Oryza sativa RuvB-like helicase (Os06g0186900)

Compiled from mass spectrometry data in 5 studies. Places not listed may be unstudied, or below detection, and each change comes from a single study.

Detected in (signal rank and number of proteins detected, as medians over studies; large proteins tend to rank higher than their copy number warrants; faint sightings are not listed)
  leaf — no. 1100 of 7500 (3 studies, 740 to 1300)
  seed — no. 1300 of 6000 (1 study)
  shoot (Oryza sativa with Rhizoctonia solani) — no. 1300 of 4300 (1 study)
  shoot — no. 1300 of 4300 (1 study)
  seedling — no. 1500 of 4200 (1 study)